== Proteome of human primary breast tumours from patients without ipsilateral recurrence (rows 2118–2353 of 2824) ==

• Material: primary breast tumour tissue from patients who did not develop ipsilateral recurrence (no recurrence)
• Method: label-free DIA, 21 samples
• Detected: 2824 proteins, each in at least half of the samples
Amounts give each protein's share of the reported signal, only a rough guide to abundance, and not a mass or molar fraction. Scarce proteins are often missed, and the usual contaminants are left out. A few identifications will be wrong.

gene name,description,share (ppm),detected in
MTARC2,Mitochondrial amidoxime reducing component 2,13,18/21
CAMK2D,Calcium/calmodulin-dependent protein kinase type II subunit delta,13,12/21
NEK7,Serine/threonine-protein kinase Nek7,13,13/21
IGHV2-26,Immunoglobulin heavy variable 2-26,13,13/21
LRSAM1,E3 ubiquitin-protein ligase LRSAM1,13,18/21
ATP1B1,Sodium/potassium-transporting ATPase subunit beta-1,13,19/21
NUP160,Nuclear pore complex protein Nup160,13,19/21
USP9X,Ubiquitin carboxyl-terminal hydrolase 9X,13,14/21
FKBP8,Peptidyl-prolyl cis-trans isomerase FKBP8,13,18/21
GNL1,Guanine nucleotide-binding protein-like 1,13,15/21
ENPP1,Ectonucleotide pyrophosphatase/phosphodiesterase family member 1,13,15/21
POLR2A,DNA-directed RNA polymerase II subunit RPB1,13,16/21
KHDRBS1,"KH domain-containing, RNA-binding, signal transduction-associated protein 1",13,13/21
MGAT1,"Alpha-1,3-mannosyl-glycoprotein 2-beta-N-acetylglucosaminyltransferase",13,20/21
IFIT1,Antiviral innate immune response effector IFIT1,13,14/21
AKAP12,A-kinase anchor protein 12,13,18/21
RPS6KA3,Ribosomal protein S6 kinase alpha-3,13,18/21
UBQLN4,Ubiquilin-4,13,15/21
NECAP2,Adaptin ear-binding coat-associated protein 2,13,14/21
MRRF,"Ribosome-recycling factor, mitochondrial",13,11/21
STRBP,Spermatid perinuclear RNA-binding protein,13,15/21
KGD4,Alpha-ketoglutarate dehydrogenase component 4,13,17/21
DYNC1LI2,Cytoplasmic dynein 1 light intermediate chain 2,13,15/21
SEPTIN11,Septin-11,13,16/21
DCAF7,DDB1- and CUL4-associated factor 7,13,13/21
VPS51,Vacuolar protein sorting-associated protein 51 homolog,13,18/21
MRPL13,Large ribosomal subunit protein uL13m,13,15/21
UBA5,Ubiquitin-like modifier-activating enzyme 5,13,21/21
MRPL22,Large ribosomal subunit protein uL22m,13,15/21
BOLA2,BolA-like protein 2,13,15/21
MLPH,Melanophilin,13,14/21
ZPR1,Zinc finger protein ZPR1,12,16/21
MMUT,"Methylmalonyl-CoA mutase, mitochondrial",12,14/21
PGR,Progesterone receptor,12,11/21
HSPBP1,Hsp70-binding protein 1,12,15/21
BID,BH3-interacting domain death agonist,12,19/21
POGLUT3,Protein O-glucosyltransferase 3,12,16/21
NCEH1,Neutral cholesterol ester hydrolase 1,12,11/21
NCBP2,Nuclear cap-binding protein subunit 2,12,14/21
MYO9B,Unconventional myosin-IXb,12,14/21
MYCBP,c-Myc-binding protein,12,14/21
ROCK2,Rho-associated protein kinase 2,12,13/21
ARHGAP18,Rho GTPase-activating protein 18,12,16/21
HIP1,Huntingtin-interacting protein 1,12,14/21
SERPINB8,Serpin B8,12,11/21
MRC1,Macrophage mannose receptor 1,12,15/21
SET,Protein SET,12,13/21
SERPINE2,Glia-derived nexin,12,18/21
SPATA20,Spermatogenesis-associated protein 20,12,18/21
WAS,Actin nucleation-promoting factor WAS,12,13/21
IGHG4,Immunoglobulin heavy constant gamma 4,12,16/21
USP10,Ubiquitin carboxyl-terminal hydrolase 10,12,17/21
RAP1GDS1,Rap1 GTPase-GDP dissociation stimulator 1,12,17/21
RTN3,Reticulon-3,12,11/21
CSRP2,Cysteine and glycine-rich protein 2,12,15/21
CORO2A,Coronin-2A,12,14/21
LNPEP,Leucyl-cystinyl aminopeptidase,12,17/21
GALNT3,Polypeptide N-acetylgalactosaminyltransferase 3,12,11/21
LAMB3,Laminin subunit beta-3,12,14/21
CHCHD3,MICOS complex subunit MIC19,12,15/21
AGPAT1,1-acyl-sn-glycerol-3-phosphate acyltransferase alpha,12,19/21
TOM1L2,TOM1-like protein 2,12,14/21
S100A16,Protein S100-A16,12,18/21
EPB41L3,Band 4.1-like protein 3,12,14/21
PITPNA,Phosphatidylinositol transfer protein alpha isoform,12,19/21
ITGA11,Integrin alpha-11,12,18/21
GLT8D1,Glycosyltransferase 8 domain-containing protein 1,12,20/21
PRKRA,Interferon-inducible double-stranded RNA-dependent protein kinase activator A,12,16/21
TSNAX,Translin-associated protein X,12,15/21
PCNP,PEST proteolytic signal-containing nuclear protein,12,14/21
INTS3,Integrator complex subunit 3,12,17/21
CD163,Scavenger receptor cysteine-rich type 1 protein M130,12,16/21
FAR1,Fatty acyl-CoA reductase 1,12,18/21
EIF2B2,Translation initiation factor eIF2B subunit beta,12,17/21
ITGAM,Integrin alpha-M,12,19/21
PPP2R5A,Serine/threonine-protein phosphatase 2A 56 kDa regulatory subunit alpha isoform,12,18/21
HINT2,Adenosine 5'-monophosphoramidase HINT2,12,12/21
CPSF3,Cleavage and polyadenylation specificity factor subunit 3,12,19/21
DNAJC9,DnaJ homolog subfamily C member 9,12,11/21
HLA-A,"HLA class I histocompatibility antigen, A alpha chain",12,13/21
GFPT2,Glutamine--fructose-6-phosphate aminotransferase [isomerizing] 2,12,14/21
COQ8A,"Atypical kinase COQ8A, mitochondrial",12,15/21
SLC12A2,Solute carrier family 12 member 2,12,16/21
SH3PXD2B,SH3 and PX domain-containing protein 2B,12,15/21
SHPK,Sedoheptulokinase,12,20/21
EIF3M,Eukaryotic translation initiation factor 3 subunit M,12,18/21
PDP1,"[Pyruvate dehydrogenase [acetyl-transferring]]-phosphatase 1, mitochondrial",12,13/21
PBDC1,Protein PBDC1,12,17/21
PCYT2,Ethanolamine-phosphate cytidylyltransferase,12,13/21
PYM1,Partner of Y14 and mago,12,14/21
DFFA,DNA fragmentation factor subunit alpha,11,20/21
TMEM33,Transmembrane protein 33,11,15/21
NLN,"Neurolysin, mitochondrial",11,16/21
VAV2,Guanine nucleotide exchange factor VAV2,11,13/21
XPO5,Exportin-5,11,13/21
SEPTIN6,Septin-6,11,11/21
IGHV5-51,Immunoglobulin heavy variable 5-51,11,15/21
FMNL1,Formin-like protein 1,11,16/21
SCRN1,Secernin-1,11,19/21
GOLPH3L,Golgi phosphoprotein 3-like,11,14/21
DTX3L,E3 ubiquitin-protein ligase DTX3L,11,14/21
SMCHD1,Structural maintenance of chromosomes flexible hinge domain-containing protein 1,11,18/21
EPM2AIP1,EPM2A-interacting protein 1,11,12/21
RBPMS,RNA-binding protein with multiple splicing,11,16/21
SLC29A1,Equilibrative nucleoside transporter 1,11,13/21
RABGGTA,Geranylgeranyl transferase type-2 subunit alpha,11,12/21
SYTL4,Synaptotagmin-like protein 4,11,19/21
POLR2C,DNA-directed RNA polymerase II subunit RPB3,11,14/21
PKP2,Plakophilin-2,11,17/21
FBLIM1,Filamin-binding LIM protein 1,11,16/21
B4GALT1,"Beta-1,4-galactosyltransferase 1",11,15/21
GBA1,Lysosomal acid glucosylceramidase,11,20/21
PLAA,Phospholipase A-2-activating protein,11,15/21
NUDT3,Diphosphoinositol polyphosphate phosphohydrolase 1,11,17/21
CD109,CD109 antigen,11,20/21
PPM1B,Protein phosphatase 1B,11,14/21
PECAM1,Platelet endothelial cell adhesion molecule,11,13/21
FAF1,FAS-associated factor 1,11,18/21
SLC27A1,Long-chain fatty acid transport protein 1,11,16/21
THYN1,Thymocyte nuclear protein 1,11,14/21
COMMD4,COMM domain-containing protein 4,11,17/21
PSMG1,Proteasome assembly chaperone 1,11,14/21
HMGA1,High mobility group protein HMG-I/HMG-Y,11,15/21
MCM2,DNA replication licensing factor MCM2,11,12/21
FBXO7,F-box only protein 7,11,16/21
PNPT1,"Polyribonucleotide nucleotidyltransferase 1, mitochondrial",11,14/21
RAB8A,Ras-related protein Rab-8A,11,14/21
ELMO2,Engulfment and cell motility protein 2,11,16/21
AAMDC,Mth938 domain-containing protein,11,16/21
NFIC,Nuclear factor 1 C-type,11,15/21
COL27A1,Collagen alpha-1(XXVII) chain,11,15/21
ARHGEF7,Rho guanine nucleotide exchange factor 7,11,13/21
DNPH1,5-hydroxymethyl-dUMP N-hydrolase,11,18/21
SLC35A4,SLC35A4 upstream open reading frame protein,11,17/21
CYP1B1,Cytochrome P450 1B1,11,15/21
STAT6,Signal transducer and activator of transcription 6,11,19/21
MDP1,Magnesium-dependent phosphatase 1,11,14/21
SCRN2,Secernin-2,11,17/21
DCUN1D1,DCN1-like protein 1,11,15/21
PGP,Glycerol-3-phosphate phosphatase,11,11/21
MBOAT7,Membrane-bound acylglycerophosphatidylinositol O-acyltransferase MBOAT7,11,11/21
TUBAL3,Tubulin alpha chain-like 3,11,17/21
DNAJC7,DnaJ homolog subfamily C member 7,10,16/21
EXOC8,Exocyst complex component 8,10,15/21
SIGIRR,Single Ig IL-1-related receptor,10,18/21
MRPL24,Large ribosomal subunit protein uL24m,10,16/21
LARS2,"Leucine--tRNA ligase, mitochondrial",10,17/21
RIPK1,Receptor-interacting serine/threonine-protein kinase 1,10,15/21
PARP10,Protein mono-ADP-ribosyltransferase PARP10,10,13/21
TP53RK,EKC/KEOPS complex subunit TP53RK,10,17/21
ESRP1,Epithelial splicing regulatory protein 1,10,15/21
ERAP2,Endoplasmic reticulum aminopeptidase 2,10,12/21
TIPRL,TIP41-like protein,10,14/21
CREG1,Protein CREG1,10,14/21
GATD1,Glutamine amidotransferase-like class 1 domain-containing protein 1,10,18/21
PAWR,PRKC apoptosis WT1 regulator protein,10,13/21
ATP2A3,Sarcoplasmic/endoplasmic reticulum calcium ATPase 3,10,14/21
UBE3C,Ubiquitin-protein ligase E3C,10,16/21
NPTN,Neuroplastin,10,17/21
EIF2B3,Translation initiation factor eIF2B subunit gamma,10,14/21
PNPO,Pyridoxine-5'-phosphate oxidase,10,16/21
PDHX,"Pyruvate dehydrogenase protein X component, mitochondrial",10,16/21
CCDC47,PAT complex subunit CCDC47,10,15/21
PPID,Peptidyl-prolyl cis-trans isomerase D,10,13/21
CD2BP2,CD2 antigen cytoplasmic tail-binding protein 2,9.9,14/21
RTN1,Reticulon-1,9.9,17/21
YKT6,Synaptobrevin homolog YKT6,9.9,16/21
SCYL1,N-terminal kinase-like protein,9.9,14/21
MRPS27,Small ribosomal subunit protein mS27,9.9,16/21
GLRX3,Glutaredoxin-3,9.9,20/21
WDR11,WD repeat-containing protein 11,9.9,13/21
NT5DC1,5'-nucleotidase domain-containing protein 1,9.8,14/21
EXOC7,Exocyst complex component 7,9.8,13/21
MTOR,Serine/threonine-protein kinase mTOR,9.8,17/21
ALG5,Dolichyl-phosphate beta-glucosyltransferase,9.8,13/21
MMS19,MMS19 nucleotide excision repair protein homolog,9.8,15/21
GNPNAT1,Glucosamine 6-phosphate N-acetyltransferase,9.7,12/21
PDPR,"Pyruvate dehydrogenase phosphatase regulatory subunit, mitochondrial",9.7,17/21
GP2,Pancreatic secretory granule membrane major glycoprotein GP2,9.7,11/21
RAB4B,Ras-related protein Rab-4B,9.7,13/21
GOSR1,Golgi SNAP receptor complex member 1,9.7,12/21
MINDY1,Ubiquitin carboxyl-terminal hydrolase MINDY-1,9.7,11/21
CSTF1,Cleavage stimulation factor subunit 1,9.7,14/21
KIF2A,Kinesin-like protein KIF2A,9.6,15/21
VKORC1L1,Vitamin K epoxide reductase complex subunit 1-like protein 1,9.6,12/21
CCNY,Cyclin-Y,9.6,20/21
EXOSC6,Exosome complex component MTR3,9.6,16/21
POGZ,Pogo transposable element with ZNF domain,9.6,15/21
EIF2B1,Translation initiation factor eIF2B subunit alpha,9.6,18/21
MARK2,Serine/threonine-protein kinase MARK2,9.5,18/21
REEP6,Receptor expression-enhancing protein 6,9.5,14/21
GBP5,Guanylate-binding protein 5,9.5,13/21
CPPED1,Serine/threonine-protein phosphatase CPPED1,9.5,21/21
MIOS,GATOR2 complex protein MIOS,9.4,16/21
MRPL21,Large ribosomal subunit protein bL21m,9.4,14/21
SYAP1,Synapse-associated protein 1,9.4,13/21
TMEM167A,Protein kish-A,9.4,15/21
SRPX,Sushi repeat-containing protein SRPX,9.4,13/21
SUCLG1,"Succinate--CoA ligase [ADP/GDP-forming] subunit alpha, mitochondrial",9.3,21/21
ARMCX3,Armadillo repeat-containing X-linked protein 3,9.3,14/21
DAG1,Dystroglycan 1,9.3,13/21
WDR13,WD repeat-containing protein 13,9.3,12/21
PTPMT1,Phosphatidylglycerophosphatase and protein-tyrosine phosphatase 1,9.2,16/21
CIAO2B,Cytosolic iron-sulfur assembly component 2B,9.2,14/21
GOLGB1,Golgin subfamily B member 1,9.2,14/21
RAD23A,UV excision repair protein RAD23 homolog A,9.2,20/21
RPL14,Large ribosomal subunit protein eL14,9.2,16/21
MOV10,Helicase MOV-10,9.2,12/21
HK2,Hexokinase-2,9.1,16/21
ECHDC2,"Enoyl-CoA hydratase domain-containing protein 2, mitochondrial",9.1,13/21
AFDN,Afadin,9.1,13/21
LRRFIP2,Leucine-rich repeat flightless-interacting protein 2,9.1,14/21
CDK5,Cyclin-dependent kinase 5,9.1,17/21
SFN,14-3-3 protein sigma,9.1,15/21
STK3,Serine/threonine-protein kinase 3,9.1,18/21
IL4I1,L-amino-acid oxidase,9.1,15/21
PSMD8,26S proteasome non-ATPase regulatory subunit 8,9.1,12/21
NAXD,ATP-dependent (S)-NAD(P)H-hydrate dehydratase,9.1,13/21
SERPINB5,Serpin B5,9,14/21
SCFD2,Sec1 family domain-containing protein 2,9,16/21
PAK1,Serine/threonine-protein kinase PAK 1,9,12/21
DGKA,Diacylglycerol kinase alpha,9,16/21
PIGS,GPI-anchor transamidase component PIGS,9,18/21
C19orf25,UPF0449 protein C19orf25,9,16/21
EFHD1,EF-hand domain-containing protein D1,9,11/21
CASP8,Caspase-8,9,13/21
XRCC1,DNA repair protein XRCC1,9,13/21
STAB1,Stabilin-1,9,13/21
MYADM,Myeloid-associated differentiation marker,8.9,16/21
CPM,Carboxypeptidase M,8.9,13/21
EML3,Echinoderm microtubule-associated protein-like 3,8.9,19/21
RETREG3,Reticulophagy regulator 3,8.9,15/21
LRP2,Low-density lipoprotein receptor-related protein 2,8.9,11/21
IGHD,Immunoglobulin heavy constant delta,8.8,12/21
SVIL,Supervillin,8.8,13/21
TTK,Dual specificity protein kinase TTK,8.8,14/21